Chlorocebus sabaeus HSDL2, Hydroxysteroid dehydrogenase like 2 [A0A0D9RIT0]

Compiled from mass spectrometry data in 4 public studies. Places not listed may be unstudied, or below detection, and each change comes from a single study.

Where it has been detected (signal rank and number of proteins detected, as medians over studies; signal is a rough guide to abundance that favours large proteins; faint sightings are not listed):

  Vero E6 cells; #1300 of 5100 (2 studies, 1100 to 1500)
  COS-7 cells; #1600 of 7900 (1 study)
  Vero E6 cells (Chlorocebus sabaeus with Severe acute respiratory syndrome coronavirus 2); #1400 of 4400 (3 studies, 640 to 1500)